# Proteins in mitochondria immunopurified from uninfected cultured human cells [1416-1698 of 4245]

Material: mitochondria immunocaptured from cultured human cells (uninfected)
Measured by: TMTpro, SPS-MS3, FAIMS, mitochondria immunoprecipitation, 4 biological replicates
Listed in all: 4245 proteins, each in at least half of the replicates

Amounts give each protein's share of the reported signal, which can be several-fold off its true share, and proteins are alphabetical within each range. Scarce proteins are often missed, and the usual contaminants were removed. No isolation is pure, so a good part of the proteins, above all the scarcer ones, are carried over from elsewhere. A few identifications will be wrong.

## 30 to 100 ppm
gene	description	annotated in
ABCD1	ATP-binding cassette sub-family D member 1	peroxisome and mitochondrion
ABCD3	ATP-binding cassette sub-family D member 3	peroxisome
ACP1	Low molecular weight phosphotyrosine protein phosphatase	cytoplasm
ADPRS	ADP-ribosylhydrolase ARH3	nucleus and cytoplasm
AKAP17A	A-kinase anchor protein 17A	nucleus
AKAP8L	A-kinase anchor protein 8-like	nucleus and pml body
ALKBH1	Nucleic acid dioxygenase ALKBH1	nucleus and mitochondrion
AMACR	Alpha-methylacyl-CoA racemase	peroxisome and mitochondrion
ANAPC16	Anaphase-promoting complex subunit 16	cytoplasm and nucleus
AP2B1	AP-2 complex subunit beta	cell membrane and membrane
API5	Apoptosis inhibitor 5	nucleus and cytoplasm
APOO	MICOS complex subunit MIC26	mitochondrion and secreted
ARL2	ADP-ribosylation factor-like protein 2	mitochondrion and cytoplasm
ARMC1	Armadillo repeat-containing protein 1	cytoplasm and mitochondrion
ATF6	Cyclic AMP-dependent transcription factor ATF-6 alpha	endoplasmic reticulum and Golgi
ATP5MJ	ATP synthase F(0) complex subunit j, mitochondrial	mitochondrion
ATRX	Transcriptional regulator ATRX	nucleus and chromosome
AUP1	Lipid droplet-regulating VLDL assembly factor AUP1	endoplasmic reticulum and lipid droplet
AURKA	Aurora kinase A	cytoplasm and cytoskeleton
B3GAT3	Galactosylgalactosylxylosylprotein 3-beta-glucuronosyltransferase 3	Golgi
BASP1	Brain acid soluble protein 1	cell membrane and cell projection
BCAR3	Breast cancer anti-estrogen resistance protein 3	cytoplasm and cell junction
BCKDK	Branched-chain alpha-ketoacid dehydrogenase kinase	mitochondrion
BCL2L1	Bcl-2-like protein 1	mitochondrion and cytoplasmic vesicle
BOD1L1	Biorientation of chromosomes in cell division protein 1-like 1	chromosome
BOLA1	BolA-like protein 1	mitochondrion
C1orf174	UPF0688 protein C1orf174	nucleus
CBX5	Chromobox protein homolog 5	nucleus and chromosome
CCAR2	Cell cycle and apoptosis regulator protein 2	nucleus and cytoplasm
CCDC134	Coiled-coil domain-containing protein 134	endoplasmic reticulum and secreted
CCDC34	Coiled-coil domain-containing protein 34	cell projection and cilium
CCT5	T-complex protein 1 subunit epsilon	cytoplasm and cytoskeleton
CCT6A	T-complex protein 1 subunit zeta	cytoplasm
CD2BP2	CD2 antigen cytoplasmic tail-binding protein 2	cytoplasm and nucleus
CDC37	Hsp90 co-chaperone Cdc37	cytoplasm
CDC73	Parafibromin	nucleus
CENATAC	Centrosomal AT-AC splicing factor	cytoplasm and cytoskeleton
CENPO	Centromere protein O	nucleus and chromosome
CENPU	Centromere protein U	cytoplasm and nucleus
CEP170B	Centrosomal protein of 170 kDa protein B	cytoplasm and cytoskeleton
CEP192	Centrosomal protein of 192 kDa	cytoplasm and cytoskeleton
CHD1	Chromodomain-helicase-DNA-binding protein 1	nucleus and cytoplasm
CHD3	Chromodomain-helicase-DNA-binding protein 3	nucleus and pml body
CHMP2A	Charged multivesicular body protein 2a	late endosome membrane and nucleus
CNPY4	Protein canopy homolog 4	secreted
CNTRL	Centriolin	cytoplasm and cytoskeleton
COL4A2	Collagen alpha-2(IV) chain	secreted and extracellular space
COMTD1	Catechol O-methyltransferase domain-containing protein 1	membrane
CUX1	Homeobox protein cut-like 1	nucleus
CYP51A1	Lanosterol 14-alpha demethylase	endoplasmic reticulum and microsome membrane
DCAKD	Dephospho-CoA kinase domain-containing protein	
DCLRE1A	DNA cross-link repair 1A protein	nucleus
DDX19A	ATP-dependent RNA helicase DDX19A	cytoplasm and nucleus
DDX39A	ATP-dependent RNA helicase DDX39A	nucleus and cytoplasm
DDX42	ATP-dependent RNA helicase DDX42	cytoplasm and nucleus
DHX36	ATP-dependent DNA/RNA helicase DHX36	nucleus and cytoplasm
DMAC2L	ATP synthase subunit s, mitochondrial	mitochondrion
DMAP1	DNA methyltransferase 1-associated protein 1	nucleus and cytoplasm
DNAJB12	DnaJ (Hsp40) homolog, subfamily B, member 12, isoform CRA_c	
DNAJC1	DnaJ homolog subfamily C member 1	endoplasmic reticulum and nucleus
DPF2	Zinc finger protein ubi-d4	nucleus and cytoplasm
ECE1	Endothelin-converting enzyme 1	cell membrane
EDF1	Endothelial differentiation-related factor 1	cytoplasm and nucleus
EFHD2	EF-hand domain-containing protein D2	membrane raft
EGFR	Epidermal growth factor receptor	cell membrane and endoplasmic reticulum
EIF2B1	Translation initiation factor eIF2B subunit alpha	cytoplasm and cytosol
EIF3A	Eukaryotic translation initiation factor 3 subunit A	cytoplasm
ELOC	Elongin-C	nucleus
EPHA2	Ephrin type-A receptor 2	cell membrane and cell projection
EXOSC10	Exosome complex component 10	cytoplasm and nucleus
EXOSC4	Exosome complex component RRP41	cytoplasm and nucleus
FADS1	Acyl-CoA (8-3)-desaturase	endoplasmic reticulum and mitochondrion
FAHD2A/FAHD2B	Oxaloacetate tautomerase FAHD2A, mitochondrial	mitochondrion
FAM204A	Protein FAM204A	
FASTKD2	FAST kinase domain-containing protein 2, mitochondrial	mitochondrion
FAT1	Protocadherin Fat 1	cell membrane and nucleus
FBXO28	F-box only protein 28	chromosome and centromere
FEN1	Flap endonuclease 1	nucleus and nucleolus
FERMT2	Fermitin family homolog 2	cytoplasm and cell cortex
FHL2	Four and a half LIM domains protein 2	cytoplasm and nucleus
FKBP11	Peptidyl-prolyl cis-trans isomerase FKBP11	membrane
FLAD1	FAD synthase	mitochondrion and cytoplasm
FLII	Protein flightless-1 homolog	nucleus and cytoplasm
FMR1	Fragile X messenger ribonucleoprotein 1	cytoplasm and cytoplasmic ribonucleoprotein granule
FPGS	Folylpolyglutamate synthase, mitochondrial	mitochondrion and cytoplasm
GAR1	H/ACA ribonucleoprotein complex subunit 1	nucleus and nucleolus
GLO1	Lactoylglutathione lyase	
GNG5	Guanine nucleotide-binding protein G(I)/G(S)/G(O) subunit gamma-5	cell membrane
GNS	N-acetylglucosamine-6-sulfatase	lysosome
GOSR1	Golgi SNAP receptor complex member 1	Golgi
GPATCH2	G patch domain-containing protein 2	nucleus and nucleolus
GRHPR	Glyoxylate reductase/hydroxypyruvate reductase	
GRN	Progranulin	secreted and lysosome
GTPBP8	GTP-binding protein 8	
H2BC3/H2BC17	Histone H2B type 1-B	nucleus and chromosome
HDHD3	Haloacid dehalogenase-like hydrolase domain-containing protein 3	
HIGD1A	HIG1 domain family member 1A, mitochondrial	mitochondrion
HMGA1	High mobility group protein HMG-I/HMG-Y	nucleus and chromosome
HMGB1/HMGB1P1	High mobility group protein B1	nucleus and chromosome
HMGXB4	HMG domain-containing protein 4	nucleus
HNRNPUL1	Heterogeneous nuclear ribonucleoprotein U-like protein 1	nucleus
HSDL1	Inactive hydroxysteroid dehydrogenase-like protein 1	mitochondrion
HSPA4	Heat shock 70 kDa protein 4	cytoplasm
HSPA6/HSPA7	Heat shock 70 kDa protein 6	
IGF2BP3	Insulin-like growth factor 2 mRNA-binding protein 3	nucleus and cytoplasm
IGF2R	Cation-independent mannose-6-phosphate receptor	Golgi and endosome membrane
IGFBP7	Insulin-like growth factor-binding protein 7	secreted
IMMP2L	Mitochondrial inner membrane protease subunit 2	mitochondrion
ISCA2	Iron-sulfur cluster assembly 2 homolog, mitochondrial	mitochondrion
ISOC2	Isochorismatase domain-containing protein 2	cytoplasm and nucleus
ISY1	Pre-mRNA-splicing factor ISY1 homolog	nucleus
ITGA5	Integrin alpha-5	cell membrane and cell junction
JUNB	Transcription factor JunB	nucleus
KIF14	Kinesin-like protein KIF14	nucleus and cytoplasm
KIF18B	Kinesin-like protein KIF18B	nucleus and cytoplasm
KLHDC4	Kelch domain-containing protein 4	
KMT2A	Histone-lysine N-methyltransferase 2A	nucleus
KNOP1	Lysine-rich nucleolar protein 1	nucleus and nucleolus
KPNA2	Importin subunit alpha-1	cytoplasm and nucleus
KYAT3	Kynurenine--oxoglutarate transaminase 3	
LAMP1	Lysosome-associated membrane glycoprotein 1	lysosome and endosome membrane
LARP1	La-related protein 1	cytoplasm and cytoplasmic granule
LDHA	L-lactate dehydrogenase A chain	cytoplasm
LEMD3	Inner nuclear membrane protein Man1	nucleus
LGMN	Legumain	lysosome
LPL	Lipoprotein lipase	cell membrane and secreted
LSM6	U6 snRNA-associated Sm-like protein LSm6	cytoplasm and nucleus
LUZP1	Leucine zipper protein 1	cytoplasm and cytoskeleton
MARCHF7	E3 ubiquitin-protein ligase MARCHF7	cytoplasm
MBD4	Methyl-CpG-binding domain protein 4	nucleus
MCU	Calcium uniporter protein, mitochondrial	mitochondrion
MICU2	Calcium uptake protein 2, mitochondrial	mitochondrion
MIF	Macrophage migration inhibitory factor	secreted and cytoplasm
MLYCD	Malonyl-CoA decarboxylase, mitochondrial	cytoplasm and mitochondrion
MMAA	Methylmalonic aciduria type A protein, mitochondrial	mitochondrion and cytoplasm
MMP24OS	Protein MMP24OS	
MRI1	Methylthioribose-1-phosphate isomerase	nucleus and cytoplasm
MRPL12	Large ribosomal subunit protein bL12m	mitochondrion
MRPS12	Small ribosomal subunit protein uS12m	mitochondrion
MT-CO2	Cytochrome c oxidase subunit 2	mitochondrion
MTA2	Metastasis-associated protein MTA2	nucleus
MTCH2	Mitochondrial carrier homolog 2	
MTFP1	Mitochondrial fission process protein 1	mitochondrion
MTG1	Mitochondrial ribosome-associated GTPase 1	mitochondrion
MTMR3	Phosphatidylinositol-3,5-bisphosphate 3-phosphatase MTMR3	cytoplasm and cytosol
MTRF1L	Peptide chain release factor 1-like, mitochondrial	mitochondrion
MYG1	MYG1 exonuclease	nucleus and nucleoplasm
MYO19	Unconventional myosin-XIX	mitochondrion and cytoplasm
NAPG	Gamma-soluble NSF attachment protein	membrane and Golgi
NCOR1	Nuclear receptor corepressor 1	nucleus
NDUFAF5	Arginine-hydroxylase NDUFAF5, mitochondrial	mitochondrion
NDUFS7	NADH dehydrogenase [ubiquinone] iron-sulfur protein 7, mitochondrial	mitochondrion
NEDD8	NEDD8 ubiquitin like modifier	
NELFE	Negative elongation factor E	nucleus and chromosome
NFYA	Nuclear transcription factor Y subunit alpha	nucleus
NIN	Ninein	cytoplasm and cytoskeleton
NKAPD1	Uncharacterized protein NKAPD1	
NKRF	NF-kappa-B-repressing factor	nucleus and nucleolus
NOL8	Nucleolar protein 8	nucleus and nucleolus
NSD1	Histone-lysine N-methyltransferase, H3 lysine-36 specific	nucleus and chromosome
NSD3	Histone-lysine N-methyltransferase NSD3	nucleus and chromosome
NUDT8	Mitochondrial coenzyme A diphosphatase NUDT8	mitochondrion
NUP188	Nucleoporin NUP188	nucleus and nuclear pore complex
NUP35	Nucleoporin NUP35	nucleus and nuclear pore complex
NUP98	Nuclear pore complex protein Nup98-Nup96	nucleus and nuclear pore complex
OMA1	Metalloendopeptidase OMA1, mitochondrial	mitochondrion
OXLD1	Oxidoreductase-like domain-containing protein 1	
OXSM	3-oxoacyl-[acyl-carrier-protein] synthase, mitochondrial	mitochondrion
PCBD2	Pterin-4-alpha-carbinolamine dehydratase 2	
PCLAF	PCNA-associated factor	nucleus and cytoplasm
PDCD11	Protein RRP5 homolog	nucleus and nucleolus
PDPR	Pyruvate dehydrogenase phosphatase regulatory subunit, mitochondrial	mitochondrion
PET100	Protein PET100 homolog, mitochondrial	membrane and mitochondrion
PET117	Protein PET117 homolog, mitochondrial	mitochondrion
PFDN5	Prefoldin subunit 5	nucleus and cytoplasm
PFDN6	Prefoldin subunit 6	
PGAM1	Phosphoglycerate mutase 1	
PHGDH	D-3-phosphoglycerate dehydrogenase	
PKP3	Plakophilin-3	nucleus and cell junction
PLRG1	Pleiotropic regulator 1	nucleus
PNKD	Probable thioesterase PNKD	cell membrane and mitochondrion
PNPLA8	Calcium-independent phospholipase A2-gamma	endoplasmic reticulum and mitochondrion
POFUT1	GDP-fucose protein O-fucosyltransferase 1	endoplasmic reticulum
POGLUT2	Protein O-glucosyltransferase 2	endoplasmic reticulum
POLE3	DNA polymerase epsilon subunit 3	nucleus
POLR2E	DNA-directed RNA polymerases I, II, and III subunit RPABC1	nucleus and nucleolus
POR	NADPH--cytochrome P450 reductase	endoplasmic reticulum
PPIL1	Peptidyl-prolyl cis-trans isomerase-like 1	nucleus
PPP1R9B	Neurabin-2	cytoplasm and cytoskeleton
PPT1	Palmitoyl-protein thioesterase 1	lysosome and secreted
PPTC7	Protein phosphatase PTC7 homolog	mitochondrion
PRAF2	PRA1 family protein 2	endosome membrane
PSAP	Prosaposin	lysosome and secreted
PSMA6	Proteasome subunit alpha type-6	cytoplasm and nucleus
PSMB7	Proteasome subunit beta type-7	cytoplasm and nucleus
PTPRF	Receptor-type tyrosine-protein phosphatase F	membrane
PUSL1	tRNA pseudouridine synthase-like 1	
RAB1B	Ras-related protein Rab-1B	cytoplasm and membrane
RAI14	Ankycorbin	cytoplasm and cytoskeleton
RBM17	Splicing factor 45	nucleus
RBM22	Pre-mRNA-splicing factor RBM22	nucleus and cytoplasm
RBM26	RNA-binding protein 26	
RBM4	RNA-binding protein 4	nucleus and nucleolus
RCN2	Reticulocalbin-2	endoplasmic reticulum
REEP4	Receptor expression-enhancing protein 4	endoplasmic reticulum
REXO4	RNA exonuclease 4	nucleus and nucleolus
RFC1	Replication factor C subunit 1	nucleus
RIOK1	Serine/threonine-protein kinase RIO1	cytoplasm and cytosol
RNF169	E3 ubiquitin-protein ligase RNF169	chromosome and nucleus
RNF2	E3 ubiquitin-protein ligase RING2	nucleus and cytoplasm
RNF220	E3 ubiquitin-protein ligase RNF220	cytoplasm and nucleus
RNPS1	RNA-binding protein with serine-rich domain 1	nucleus and cytoplasm
RPA1	Replication protein A 70 kDa DNA-binding subunit	nucleus and pml body
RPL10A	Large ribosomal subunit protein uL1	cytoplasm
RPL27	Large ribosomal subunit protein eL27	cytoplasm and cytosol
RPS8	Small ribosomal subunit protein eS8	cytoplasm and membrane
RRP1	Ribosomal RNA processing protein 1 homolog A	nucleus and nucleolus
RRP15	RRP15-like protein	
RRP1B	Ribosomal RNA processing protein 1 homolog B	nucleus and nucleolus
RSAD1	Radical S-adenosyl methionine domain-containing protein 1, mitochondrial	mitochondrion
RUVBL2	RuvB-like 2	nucleus and nucleoplasm
SACM1L	Phosphatidylinositol-3-phosphatase SAC1	endoplasmic reticulum and Golgi
SCARB1	Scavenger receptor class B member 1	cell membrane and membrane
SCFD1	Sec1 family domain-containing protein 1	cytoplasm and endoplasmic reticulum
SDF2L1	Stromal cell-derived factor 2-like protein 1	endoplasmic reticulum
SEC62	Translocation protein SEC62	endoplasmic reticulum
SELENOS	Selenoprotein S	endoplasmic reticulum and cytoplasm
SENP1	Sentrin-specific protease 1	nucleus and cytoplasm
SET/SETSIP	Protein SET	cytoplasm and cytosol
SF3B1	Splicing factor 3B subunit 1	nucleus
SLC12A2	Solute carrier family 12 member 2	basolateral cell membrane
SLC30A1	Proton-coupled zinc antiporter SLC30A1	cell membrane and basolateral cell membrane
SLC4A2	Anion exchange protein 2	apical cell membrane and basolateral cell membrane
SMARCE1	SWI/SNF-related matrix-associated actin-dependent regulator of chromatin subfamily E member 1	nucleus
SNRNP70	U1 small nuclear ribonucleoprotein 70 kDa	nucleus and nucleoplasm
SPCS3	Signal peptidase complex subunit 3	endoplasmic reticulum
SPRYD4	SPRY domain-containing protein 4	
SPTBN2	Spectrin beta chain, non-erythrocytic 2	cytoplasm and cytoskeleton
SPTY2D1	Protein SPT2 homolog	nucleus and nucleolus
SRFBP1	Serum response factor-binding protein 1	cytoplasm and perinuclear region
SRPK1	SRSF protein kinase 1	cytoplasm and nucleus
SRPK2	SRSF protein kinase 2	cytoplasm and nucleus
SRSF3	Serine/arginine-rich splicing factor 3	nucleus and cytoplasm
SRSF7	Serine/arginine-rich splicing factor 7	nucleus and cytoplasm
SRSF9	Serine/arginine-rich splicing factor 9	nucleus
STIP1	Stress-induced-phosphoprotein 1	cytoplasm and nucleus
STUB1	E3 ubiquitin-protein ligase CHIP	cytoplasm and nucleus
STX5	Syntaxin-5	endoplasmic reticulum and Golgi
TAF9	Transcription initiation factor TFIID subunit 9	nucleus
THEM6	Protein THEM6	secreted
THYN1	Thymocyte nuclear protein 1	nucleus
TIMM21	Mitochondrial import inner membrane translocase subunit Tim21	mitochondrion
TIMP2	Metalloproteinase inhibitor 2	secreted
TMCC1	Transmembrane and coiled-coil domains protein 1	endoplasmic reticulum
TMEM109	Voltage-gated monoatomic cation channel TMEM109	nucleus and endoplasmic reticulum
TMEM131	Transmembrane protein 131	membrane
TMEM134	Transmembrane protein 134	membrane and cytoplasm
TMEM242	Transmembrane protein 242	mitochondrion
TMX2	Thioredoxin-related transmembrane protein 2	endoplasmic reticulum and mitochondrion
TMX3	Protein disulfide-isomerase TMX3	endoplasmic reticulum
TOP3A	DNA topoisomerase 3-alpha	mitochondrion
TPD52	Tumor protein D52	
TRMT61B	tRNA (adenine(58)-N(1))-methyltransferase, mitochondrial	mitochondrion
TRPT1	tRNA 2'-phosphotransferase 1	
TSR3	18S rRNA aminocarboxypropyltransferase	cytoplasm
TWNK	Twinkle mtDNA helicase	mitochondrion
TWSG1	Twisted gastrulation protein homolog 1	secreted
TXNRD1	Thioredoxin reductase 1, cytoplasmic	cytoplasm and nucleus
U2AF1	Splicing factor U2AF 35 kDa subunit	nucleus
UPF1	Regulator of nonsense transcripts 1	cytoplasm and p-body
UTP18	U3 small nucleolar RNA-associated protein 18 homolog	nucleus and nucleolus
VMA22	Vacuolar ATPase assembly protein VMA22	endosome and lysosome
WDR43	WD repeat-containing protein 43	nucleus and nucleolus
WFS1	Wolframin	endoplasmic reticulum and cytoplasmic vesicle
YWHAZ	14-3-3 protein zeta/delta	cytoplasm and melanosome
ZBTB5	Zinc finger and BTB domain-containing protein 5	nucleus
ZBTB7A	Zinc finger and BTB domain-containing protein 7A	nucleus
ZCCHC9	Zinc finger CCHC domain-containing protein 9	nucleus and nucleolus
ZKSCAN1	Zinc finger protein with KRAB and SCAN domains 1	nucleus
ZMPSTE24	CAAX prenyl protease 1 homolog	endoplasmic reticulum and nucleus
ZNF384	Zinc finger protein 384	nucleus
ZNF512B	Zinc finger protein 512B	nucleus
ZNF740	Zinc finger protein 740	nucleus